# Xpo1, Exportin-1, Rattus norvegicus

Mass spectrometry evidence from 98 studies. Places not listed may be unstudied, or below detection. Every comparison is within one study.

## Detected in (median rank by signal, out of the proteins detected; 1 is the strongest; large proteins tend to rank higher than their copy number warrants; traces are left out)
spermatocytes  rank 130 of 4300 (1 study)
spermatids  rank 130 of 4200 (1 study)
Sertoli cells  rank 150 of 4400 (1 study)
RCS cells  rank 160 of 3400 (1 study)
neurointermediate lobe of pituitary  rank 300 of 7400 (2 studies, 230 to 380)
INS-1 832/13 cells  rank 210 of 3200 (1 study)
cardiomyocyte-neuron co-culture  rank 200 of 2500 (1 study)
heart primordium  rank 350 of 7200 (1 study)
lateral septum  rank 260 of 3800 (1 study)
INS-1E cells  rank 460 of 6300 (2 studies, 380 to 530)
primitive heart tube  rank 480 of 7100 (1 study)
thymus  rank 430 of 3800 (1 study)
astrocytes  rank 360 of 2200 (2 studies, 260 to 460)
cultured neuronal cells  rank 650 of 6300 (1 study)
PC12 cells  rank 520 of 3600 (3 studies, 250 to 830)
cardiomyocytes  rank 650 of 3500 (4 studies, 520 to 1900)
prostate  rank 690 of 3900 (1 study)
oligodendrocyte precursor cells  rank 680 of 3400 (1 study)
biotube graft  rank 480 of 1600 (1 study)
cardiac fibroblasts  rank 650 of 2800 (1 study)
INS-1 cells  rank 880 of 5000 (1 study)
spinal dorsal horn  rank 520 of 1700 (1 study)
left atrium  rank 950 of 5600 (1 study)
right atrium  rank 980 of 5700 (1 study)
medial amygdala  rank 880 of 4500 (1 study)
nucleus accumbens  rank 1000 of 5900 (2 studies, 800 to 1300)
R28 cells  rank 900 of 4200 (1 study)
frontal cortex  rank 1100 of 5800 (2 studies, 340 to 1800)
cortical neurons  rank 820 of 3300 (2 studies, 770 to 870)
NR8383 cells  rank 880 of 3700 (2 studies, 760 to 1000)
testis  rank 810 of 3000 (4 studies, 400 to 920)
heart ventricle  rank 690 of 2100 (1 study)
hippocampus  rank 1000 of 4400 (9 studies, middle half 690 to 1300)
ovary  rank 740 of 2400 (1 study)
C6 cells  rank 490 of 1100 (2 studies, 380 to 610)
neocortex  rank 900 of 3300 (1 study)
left ventricle  rank 1200 of 5400 (1 study)
colon  rank 720 of 1800 (1 study)
medial prefrontal cortex  rank 1100 of 4500 (1 study)
right ventricle  rank 1300 of 5300 (1 study)
brain  rank 1100 of 3200 (9 studies, middle half 950 to 1400)
lung  rank 1300 of 5100 (3 studies, 720 to 1400)
heart  rank 1200 of 4100 (10 studies, middle half 1100 to 1600)
spinal cord  rank 1500 of 5500 (4 studies, 400 to 2500)
bronchoalveolar lavage fluid  rank 650 of 1100 (1 study)
spleen  rank 1000 of 2600 (1 study)
bone marrow mesenchymal stromal cells  rank 1900 of 7300 (1 study)
heart left ventricle  rank 1400 of 3300 (4 studies, 610 to 1700)
cerebellum molecular layer  rank 1700 of 5100 (1 study)
cochlea  rank 1100 of 2000 (1 study)
cerebellar white matter  rank 1700 of 4900 (1 study)
liver  rank 1500 of 3300 (12 studies, middle half 1400 to 1700)
blood  rank 950 of 1400 (1 study)
kidney  rank 1600 of 4000 (6 studies, 1300 to 1800)
primary hepatocytes  rank 1200 of 2200 (1 study)
cerebral cortex  rank 1700 of 3900 (1 study)
skeletal muscle  rank 1400 of 2600 (2 studies, 980 to 1800)
glomerulus  rank 2300 of 6200 (1 study)
trigeminal ganglion  rank 2400 of 4800 (1 study)
atrial cardiomyocytes  rank 2400 of 4400 (1 study)
kidney tubules  rank 2800 of 5900 (1 study)

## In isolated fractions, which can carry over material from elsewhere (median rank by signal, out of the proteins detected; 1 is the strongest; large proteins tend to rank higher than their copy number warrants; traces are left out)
L6 myoblasts, membranes  rank 230 of 6200 (1 study)
cultured neurons, membranes  rank 190 of 2300 (1 study)
PC12 cells, culture medium  rank 210 of 1900 (1 study)
INS-1E cells, nucleus  rank 480 of 9300 (1 study)
INS-1E cells, cytoplasm  rank 430 of 6800 (1 study)
frontal cortex, synaptosomes  rank 600 of 6700 (1 study)
cultured neuronal cells, culture medium  rank 520 of 2900 (1 study)
INS-1E cells, membranes  rank 1000 of 9300 (1 study)
hippocampus, synaptoneurosomes  rank 1000 of 3800 (1 study)

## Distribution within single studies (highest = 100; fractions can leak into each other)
testis 100, lung 43, brain 37, spleen 21, down to liver 11
testis 100, lung 58, kidney 45, skeletal muscle 35
fractions of INS-1E cells: nucleus 100, cytoplasm 83, whole 49, membranes 22

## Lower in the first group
3 days of differentiation vs undifferentiated myoblasts — membrane-enriched fraction of rat L6 myoblast cell line differentiated into myotubes — 1.5× (n=3)
7-day myotubes vs undifferentiated myoblasts — membrane-enriched fraction of rat L6 myoblast cell line differentiated into myotubes — 1.7× (n=3)

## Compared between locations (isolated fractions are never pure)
defect callus with scaffold vs contralateral bone, diabetic rats, 21 days — femoral bone tissue of rats — 2× lower (n=4)
membrane fraction vs total lysate — Rattus norvegicus INS-1E cells — 2.6× lower (n=3)
nucleus vs total lysate — Rattus norvegicus INS-1E cells — 1.9× higher (n=3)
kidney vs lung — Rattus norvegicus — 2.1× lower (n=8, technical repeats)
liver vs brain — Rattus norvegicus — 3.5× lower (n=8, technical repeats)
testis vs liver, both fresh frozen — Rattus norvegicus — 4.3× higher (n=4)
testis vs kidney — Rattus norvegicus — 2.3× higher (n=4)